**NAALADL1 (N-acetylated alpha-linked acidic dipeptidase like 1) in Sus scrofa**

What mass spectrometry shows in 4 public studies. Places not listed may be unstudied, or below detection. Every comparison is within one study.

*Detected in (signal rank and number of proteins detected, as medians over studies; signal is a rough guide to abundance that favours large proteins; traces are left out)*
- ileal contents [rank 14 of 270 (1 study)]
- feces (microbial community with Sus scrofa domesticus) [rank 36 of 160 (1 study)]
- jejunum [rank 380 of 3500 (1 study)]
- kidney [rank 430 of 3300 (1 study)]
- ileum [rank 680 of 3300 (1 study)]
- proximal colon [rank 1000 of 3500 (1 study)]

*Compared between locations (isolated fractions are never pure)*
- jejunum vs proximal colon, in gastrointestinal mucus of adult pig: 1.5× higher (n=3)